# KIF22 Kinesin-like protein KIF22 in Homo sapiens (entries 1 to 287 of 575)

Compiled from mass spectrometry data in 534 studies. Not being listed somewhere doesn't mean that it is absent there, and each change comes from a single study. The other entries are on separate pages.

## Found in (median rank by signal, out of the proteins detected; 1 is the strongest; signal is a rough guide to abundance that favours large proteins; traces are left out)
1321N1 cells: no. 1100 of 11000 (1 study)
OCI-Ly1 cells: no. 1100 of 7900 (1 study)
JJN-3 cells: no. 1200 of 8400 (1 study)
D283 Med cells: no. 1300 of 9600 (1 study)
NCI-H660 cells: no. 1400 of 9500 (1 study)
MOLT-4 cells: no. 1100 of 5600 (2 studies, 790 to 1500)
NALM-6 cells: no. 1400 of 8100 (1 study)
KYSE-270 cells: no. 1500 of 8300 (1 study)
LM2 cells: no. 1500 of 7400 (1 study)
LP-1 cells: no. 1600 of 8100 (1 study)
SEM cells: no. 1700 of 8100 (1 study)
MD55A3 cells: no. 1600 of 7700 (1 study)
iPSC-derived endothelial cells: no. 1500 of 6700 (1 study)
RC-K8 cells: no. 1700 of 7800 (1 study)
trophectoderm-like cells: no. 1800 of 8600 (1 study)
NCI-H1568 cells: no. 1700 of 7200 (1 study)
T-ALL cells: no. 1400 of 4800 (2 studies, 1000 to 1700)
embryonic stem cells: no. 1700 of 7100 (6 studies, 960 to 3600)
MO3.13 cells: no. 1000 of 2400 (2 studies, 720 to 1300)
CD4+ T cells: no. 1800 of 7700 (2 studies, 850 to 2800)
NCI-H929 cells: no. 1900 of 8500 (1 study)
HAP1 cells: no. 1800 of 7100 (11 studies, middle half 1500 to 2000)
TEX cells: no. 1700 of 6800 (1 study)
Flp-In T-REx 293 cells: no. 2000 of 8300 (1 study)
cancer cell lines: no. 1800 of 6900 (2 studies, 1600 to 2000)
SU.86.86 cells: no. 1900 of 7900 (1 study)
CD8+ CAR-T cells: no. 1800 of 6400 (1 study)
MAST109 cells: no. 2100 of 8700 (1 study)
induced pluripotent stem cells: no. 1900 of 7300 (17 studies, middle half 1300 to 2200)
SK-N-BE(2) cells (Homo sapiens with Human alphaherpesvirus 3): no. 1700 of 5600 (1 study)
KBM-7 cells: no. 2000 of 7500 (1 study)
Burkitt lymphoma tumor: no. 1600 of 4900 (1 study)
neural progenitor cells: no. 2000 of 7500 (2 studies, 1600 to 2500)
HSC-6 cells: no. 1300 of 3200 (1 study)
neural stem cells: no. 2200 of 8400 (2 studies, 2000 to 2300)
HMC3 cells: no. 2100 of 8100 (2 studies, 1800 to 2500)
K029A cells: no. 1900 of 6600 (1 study)
A2780 cells: no. 2100 of 7600 (2 studies, 730 to 3500)
SNU-C5 cells (Homo sapiens with Escherichia coli): no. 2300 of 9100 (1 study)
TIG-3 cells: no. 2000 of 6700 (1 study)
BT-474 cells: no. 2200 of 8000 (2 studies, 780 to 3600)
Flp-In 293 cells: no. 2200 of 7700 (1 study)
OPM-2 cells: no. 2200 of 8100 (1 study)
vertebra bone marrow: no. 1800 of 5400 (1 study)
SUP-T1 cells: no. 1400 of 3100 (1 study)
PEO1 cells: no. 2000 of 6300 (1 study)
iPSC-derived neurons: no. 2000 of 6300 (2 studies, 1600 to 2400)
pelvis bone marrow: no. 1900 of 5500 (1 study)
A375R cells: no. 1900 of 5600 (1 study)
OV231 cells: no. 2200 of 7200 (1 study)
U1 cells (Homo sapiens with Human immunodeficiency virus 1): no. 2100 of 6400 (1 study)
Mast97 cells: no. 2400 of 8700 (1 study)
SNU-C5 cells: no. 2300 of 8000 (1 study)
P12-ICHIKAWA cells: no. 1500 of 3300 (1 study)
293T cells (Homo sapiens with Severe acute respiratory syndrome coronavirus 2): no. 2300 of 7600 (1 study)
PEER cells: no. 1500 of 3400 (1 study)
U937 cells: no. 1900 of 5400 (6 studies, 960 to 2200)
293T cells: no. 2300 of 7600 (1 study)
AGS cells: no. 2200 of 6500 (2 studies, 1000 to 3300)
EGI-1 cells: no. 2000 of 5800 (1 study)
RS4;11 cells: no. 2100 of 5800 (1 study)
Huh7 cells (Homo sapiens with Severe acute respiratory syndrome coronavirus 2): no. 2400 of 7600 (1 study)
Huh7 cells (Homo sapiens with MERS coronavirus): no. 2200 of 6900 (1 study)
PL-21 cells: no. 2100 of 5700 (1 study)
RPMI-8226 cells: no. 2200 of 6200 (2 studies, 1700 to 2600)
HL-60 cells: no. 2100 of 5500 (4 studies, 1100 to 2800)
embryoid bodies: no. 2400 of 7200 (1 study)
OCI cells: no. 1500 of 2900 (1 study)
K562 cells: no. 2200 of 6200 (20 studies, middle half 1800 to 2400)
NCI-H2030 cells: no. 2200 of 6200 (1 study)
SKM-1 cells: no. 2200 of 6000 (1 study)
BT-20 cells: no. 2500 of 8100 (1 study)
ML-2 cells: no. 2100 of 5800 (1 study)
HEK293 cells: no. 2300 of 6800 (36 studies, middle half 2000 to 2900)
CCRF-CEM cells: no. 1700 of 3600 (1 study)
HPB-ALL cells: no. 1600 of 3200 (1 study)
T-REx-293 cells: no. 2400 of 7100 (2 studies, 2100 to 2800)
KM12 cells: no. 2200 of 5500 (2 studies, 1400 to 2900)
iPSC-derived cardiomyocytes: no. 2700 of 8600 (2 studies, 2500 to 2900)
iPSC-derived cardiomyocyte differentiation culture: no. 1900 of 4400 (1 study)
OVCAR-8 cells: no. 2400 of 6600 (1 study)
LOUCY cells: no. 1800 of 3600 (1 study)
NB4 cells: no. 2300 of 6000 (1 study)
KG-1 cells: no. 2300 of 6000 (1 study)
PLB-985 cells: no. 2300 of 5900 (1 study)
RKO cells: no. 2400 of 6100 (6 studies, 2000 to 3600)
KARPAS-45 cells: no. 1700 of 3400 (1 study)
JeKo-1 cells: no. 2200 of 5500 (1 study)
22Rv1 cells: no. 2200 of 5100 (7 studies, 530 to 4100)
RH36 cells: no. 2000 of 4300 (1 study)
OE33 cells: no. 2300 of 5500 (1 study)
T cells: no. 2100 of 4600 (2 studies, 1700 to 2500)
MOLT-16 cells: no. 1800 of 3400 (1 study)
cultured cancer cells: no. 2800 of 8300 (1 study)
HCT116 cells: no. 2600 of 6700 (17 studies, middle half 2200 to 3200)
fibroblasts (Homo sapiens with Human betaherpesvirus 5): no. 2600 of 6900 (1 study)
HSB-2 cells: no. 1800 of 3300 (1 study)
KCNR cells: no. 3000 of 8700 (1 study)
MM.1S cells: no. 2600 of 6400 (6 studies, 1600 to 3800)
iPS cells: no. 2700 of 7100 (2 studies, 2600 to 2900)
SaOS-2 cells: no. 2700 of 7000 (1 study)
hCMEC/D3 cells: no. 2400 of 5500 (2 studies, 1700 to 3200)
KG-1a cells: no. 2500 of 6000 (1 study)
colon cancer cells: no. 2600 of 6100 (1 study)
NT2-D1 cells: no. 2300 of 4800 (1 study)
naive pluripotent stem cells: no. 2100 of 4300 (1 study)
THP-1 cells: no. 2500 of 5900 (13 studies, middle half 1800 to 2900)
hESC-derived organoids: no. 2800 of 7200 (1 study)
H460 cells: no. 2700 of 6500 (1 study)
lymphoma cell lines: no. 3100 of 9100 (1 study)
HEK293 Flp-In cells: no. 3000 of 8400 (1 study)
pelvis: no. 2400 of 5400 (1 study)
UT-7 cells: no. 2500 of 5900 (1 study)
SK-OV-3 cells: no. 2100 of 3900 (1 study)
AMO-1 cells: no. 1700 of 2600 (1 study)
LNCaP AI cells: no. 2700 of 6700 (1 study)
SCC-25 cells: no. 1900 of 3300 (1 study)
Jurkat cells: no. 2700 of 6500 (13 studies, middle half 2500 to 3300)
OVCAR-3 cells: no. 3100 of 8700 (2 studies, 2700 to 3600)
MCF-7 cells: no. 2800 of 6700 (16 studies, middle half 2200 to 3300)
Caco-2 cells (Homo sapiens with Severe acute respiratory syndrome coronavirus 2): no. 2600 of 6100 (2 studies, 2000 to 3200)
SH-SY5Y cells: no. 3100 of 8400 (9 studies, middle half 2800 to 3600)
Huh7 cells: no. 2900 of 7500 (8 studies, middle half 2300 to 3600)
BE(2)-C cells: no. 2900 of 7400 (1 study)
HEK293T cells: no. 2600 of 6100 (28 studies, middle half 1900 to 2900)
NCI-H23 cells: no. 2500 of 5400 (2 studies, 1500 to 3500)
VL-17A cells: no. 2700 of 6100 (1 study)
Ramos cells: no. 2500 of 5500 (2 studies, 2400 to 2700)
Hep3B2.1-7 cells: no. 2800 of 6600 (1 study)
HMy2.C1R cells: no. 3000 of 7700 (1 study)
SCaBER cells: no. 2500 of 5400 (1 study)
prostate cancer cells: no. 3400 of 9600 (1 study)
KM12C cells: no. 2800 of 6800 (1 study)
KM12L4a cells: no. 2600 of 5600 (1 study)
KM12SM cells: no. 2800 of 6700 (1 study)
activated CD4+ T cells: no. 2000 of 3400 (1 study)
COR-L24 cells: no. 3200 of 8500 (1 study)
brain organoids (Homo sapiens with Oropouche virus): no. 2500 of 5200 (1 study)
SUM159PT cells: no. 2800 of 6400 (3 studies, 2000 to 3800)
LNCaP cells: no. 2900 of 6700 (3 studies, 2500 to 3100)
H4 cells: no. 2500 of 5100 (1 study)
TT cells: no. 3200 of 8100 (1 study)
T24 cells: no. 3100 of 7700 (2 studies, 2900 to 3300)
foreskin fibroblasts: no. 3300 of 9000 (1 study)
acute myeloid leukemia cells: no. 2300 of 4300 (1 study)
HSMM-C3 cells: no. 2300 of 4100 (1 study)
Kasumi-1 cells: no. 2600 of 5200 (2 studies, 2000 to 3200)
OCI-AML2 cells: no. 2600 of 5200 (2 studies, 2300 to 2900)
SD-1 cells: no. 2700 of 5700 (1 study)
A673 cells: no. 2800 of 5900 (2 studies, 2300 to 3200)
HaCaT cells: no. 3300 of 8400 (3 studies, 2700 to 4400)
Ishikawa cells: no. 3000 of 6800 (1 study)
HepG2 cells: no. 3200 of 7900 (10 studies, middle half 3000 to 3500)
LS1034 cells: no. 3200 of 7900 (1 study)
MM6 cells: no. 2800 of 5900 (1 study)
OECM-1 cells: no. 2900 of 6700 (1 study)
brainstem organoids: no. 2000 of 3000 (1 study)
U2OS cells: no. 2900 of 6700 (12 studies, middle half 2200 to 3200)
MEG-01 cells: no. 3100 of 7400 (1 study)
SK-N-BE(2) cells: no. 2900 of 6600 (2 studies, 1700 to 4200)
SKOV3-IP1 cells: no. 2900 of 6300 (1 study)
HEL92.1.7 cells: no. 2800 of 5800 (1 study)
EOL-1 cells: no. 2800 of 5900 (1 study)
SW1990 cells: no. 3000 of 7000 (1 study)
H9 embryonic stem cells: no. 2500 of 4600 (1 study)
SK-BR-3 cells: no. 2700 of 5700 (2 studies, 2400 to 3100)
A549 cells: no. 3100 of 7300 (15 studies, middle half 2600 to 3700)
Huh7 cells (Homo sapiens with SARS coronavirus): no. 2900 of 6500 (1 study)
ALL-SIL cells: no. 2100 of 3300 (1 study)
NLF cells: no. 2200 of 3600 (1 study)
U-87 MG cells: no. 3300 of 7900 (2 studies, 3000 to 3600)
MIA PaCa-2 cells: no. 3000 of 6500 (6 studies, 1800 to 4700)
LS180 cells: no. 3900 of 11000 (1 study)
stem cell-derived cerebral organoids: no. 2800 of 5600 (1 study)
DLD-1 cells: no. 3500 of 8900 (3 studies, 1800 to 3900)
AC16 cells (Homo sapiens with Severe acute respiratory syndrome coronavirus 2): no. 2500 of 4400 (1 study)
A375 cells: no. 3000 of 6200 (5 studies, 1600 to 3500)
HUVEC-CS cells: no. 2900 of 5900 (1 study)
RD cells: no. 3300 of 7700 (2 studies, 3000 to 3600)
OCI-AML3 cells: no. 2700 of 5200 (2 studies, 2500 to 2900)
vertebra: no. 2900 of 5700 (1 study)
OCI-AML5 cells: no. 2900 of 5900 (1 study)
OV81.2 cells: no. 3200 of 7200 (1 study)
1BR3-hTERT cells: no. 3300 of 7400 (1 study)
MFM223 and MDA-MB-231 cells: no. 3200 of 6900 (1 study)
HCCLM3 cells: no. 2900 of 5800 (1 study)
Caco-2 cells: no. 3300 of 7400 (1 study)
H441 cells: no. 3400 of 7700 (2 studies, 2300 to 4400)
SIG-M5 cells: no. 2900 of 5800 (1 study)
Ewing sarcoma cells: no. 3300 of 7300 (1 study)
Panc-1 cells: no. 3100 of 6600 (5 studies, 2700 to 4200)
SK-MEL-28 cells: no. 4000 of 11000 (1 study)
DU145 cells: no. 3000 of 6200 (2 studies, 2900 to 3200)
gastric cancer cell lines: no. 3400 of 7500 (1 study)
HT-1080 cells: no. 3600 of 8500 (2 studies, 2800 to 4400)
NB1 cells: no. 3600 of 8300 (2 studies, 3400 to 3700)
MCF7 and T47D cells: no. 3400 of 7400 (1 study)
ME-1 cells: no. 3000 of 5800 (1 study)
ovarian clear cell carcinoma cells: no. 3100 of 6100 (1 study)
NBL-S cells: no. 2500 of 3900 (1 study)
glioblastoma cells: no. 3300 of 7200 (1 study)
Calu-3 cells (Homo sapiens with Severe acute respiratory syndrome coronavirus 2): no. 3400 of 7400 (3 studies, 3200 to 5200)
PNT1A cells: no. 2900 of 5300 (1 study)
LPS141 cells: no. 3200 of 6600 (1 study)
A1847 cells: no. 2600 of 4400 (1 study)
A431 cells: no. 3600 of 8000 (2 studies, 3200 to 3900)
A549 cells (Homo sapiens with Simian adenovirus Y25 with Severe acute respiratory syndrome coronavirus 2): no. 3200 of 6400 (1 study)
SK-MEL-2 cells: no. 3200 of 6600 (1 study)
pluripotent stem cells: no. 3000 of 5600 (1 study)
SNU-387 cells: no. 3200 of 6300 (2 studies, 2700 to 3700)
MDA-MB-468 cells: no. 3300 of 6700 (3 studies, 2600 to 3600)
testis: no. 3100 of 5700 (1 study)
SET-2 cells: no. 3200 of 5900 (1 study)
ChiPS4 cells: no. 2500 of 3900 (1 study)
MV4-11 cells: no. 3500 of 7000 (4 studies, 3200 to 4000)
cultured breast cell line: no. 3400 of 6900 (1 study)
MDA-MB-231 cells: no. 3300 of 6400 (15 studies, middle half 3200 to 3900)
BeWo b30 cells: no. 2600 of 4000 (1 study)
GP2d cells: no. 3300 of 6200 (1 study)
fibroblasts: no. 3600 of 7300 (3 studies, 2000 to 4300)
MEL202 R625G-DEG cells: no. 3700 of 7900 (1 study)
SW480 cells: no. 3500 of 6900 (7 studies, 2800 to 4000)
KMS-34 cells: no. 2900 of 4700 (1 study)
AC16 cells: no. 3400 of 6500 (2 studies, 2900 to 3800)
MOLM-13 cells: no. 3200 of 5800 (3 studies, 1700 to 3300)
HaCaT cells (Homo sapiens with Human alphaherpesvirus 1): no. 3200 of 5800 (1 study)
QBI-293 cells: no. 3500 of 7000 (1 study)
HEL cells: no. 3100 of 5500 (1 study)
BLM cells: no. 3700 of 7700 (1 study)
HT-29 cells: no. 3900 of 8300 (4 studies, 2700 to 4600)
fibroblasts (Homo sapiens with Murine respirovirus): no. 3600 of 7300 (1 study)
colorectal cancer organoids: no. 3400 of 6400 (1 study)
IGROV1 cells: no. 3100 of 5200 (1 study)
bladder cancer cell lines: no. 3000 of 4900 (1 study)
Mono-Mac-6 cells: no. 3400 of 6000 (1 study)
A549-ACE2 cells (Homo sapiens with Severe acute respiratory syndrome coronavirus 2): no. 3300 of 5700 (2 studies, 3100 to 3500)
SNU-423 cells: no. 3500 of 6600 (1 study)
HepAD38 cells: no. 2900 of 4400 (1 study)
skull: no. 3100 of 5100 (1 study)
A549-ACE2 cells: no. 3300 of 5700 (3 studies, 2700 to 3900)
induced neurons: no. 3900 of 7800 (2 studies, 3600 to 4200)
SK-MEL-147 cells: no. 3900 of 8000 (1 study)
RPTEC/TERT1 cells: no. 2800 of 4000 (1 study)
iPSC-derived cardiac cells: no. 3700 of 6800 (1 study)
SK-N-BE(2)-C cells: no. 3100 of 4700 (1 study)
cerebral organoids: no. 3500 of 6100 (4 studies, 2500 to 5200)
SW620 cells: no. 3700 of 6800 (3 studies, 2700 to 4000)
osteosarcoma cells: no. 3800 of 7100 (1 study)
glioma stem cells: no. 3800 of 7000 (3 studies, 1700 to 4500)
fibroblasts (Homo sapiens with human cytomegalovirus): no. 3700 of 6600 (1 study)
hTERT RPE-1 cells: no. 4000 of 7800 (2 studies, 3500 to 4500)
OVSAHO cells: no. 3200 of 5000 (1 study)
MDA-MB-231-LM2 cells: no. 3400 of 5600 (1 study)
ES-2 cells: no. 3200 of 4800 (1 study)
HFF-1 cells (Homo sapiens with Human betaherpesvirus 5): no. 3300 of 5100 (1 study)
luminal progenitor cells: no. 3500 of 5800 (1 study)
A549 cells (Homo sapiens with Influenza A virus): no. 4300 of 8600 (1 study)
MelJuSo cells: no. 3800 of 6700 (1 study)
GAMG cells: no. 3900 of 7000 (2 studies, 3400 to 4300)
Calu-3 cells: no. 4000 of 7400 (2 studies, 2900 to 5100)
PC-3 cells: no. 4000 of 7200 (4 studies, 3300 to 4900)
T47D cells: no. 3800 of 6400 (2 studies, 3300 to 4200)
giant cell tumor of bone cells: no. 4000 of 7000 (1 study)
cervical squamous cell carcinoma cells: no. 3800 of 6300 (1 study)
cancer-associated fibroblasts: no. 3800 of 6400 (1 study)
SW1463 cells: no. 4400 of 8600 (1 study)
tumor pericytes: no. 3600 of 5600 (1 study)
iPSC-derived midbrain progenitor cells: no. 3900 of 6700 (1 study)
CD4+ CAR-T cells: no. 3400 of 5100 (1 study)
LS174T cells: no. 3700 of 6000 (1 study)
HCT-15 cells: no. 3700 of 5900 (2 studies, 3500 to 3900)
white matter: no. 4100 of 6900 (1 study)
AsPC-1 cells: no. 3600 of 5300 (2 studies, 2800 to 4400)
bone marrow plasma cells: no. 3800 of 5900 (1 study)
BT-549 cells: no. 4200 of 7000 (1 study)
HPAC cells: no. 3900 of 6100 (1 study)
renal proximal tubular epithelial cells (Homo sapiens with BK polyomavirus): no. 4400 of 7500 (1 study)
iPSC-derived microglia: no. 4100 of 6500 (1 study)
medulloblastoma tumor: no. 4600 of 8300 (1 study)
HFFF-TERT fibroblasts (Homo sapiens with Human betaherpesvirus 5): no. 4200 of 7000 (2 studies, 3500 to 5000)
BJ-5ta cells: no. 4100 of 6400 (1 study)
medulloblastoma: no. 4500 of 7700 (2 studies, 4400 to 4600)
lentoid bodies: no. 4800 of 8700 (1 study)
A549-hACE2 cells (Homo sapiens with Severe acute respiratory syndrome coronavirus 2): no. 4200 of 6700 (1 study)
cerebral cortex: no. 3900 of 5600 (1 study)
HFFF2 cells (Homo sapiens with Human betaherpesvirus 5): no. 4300 of 6800 (1 study)
cholangiocytes: no. 4500 of 7500 (1 study)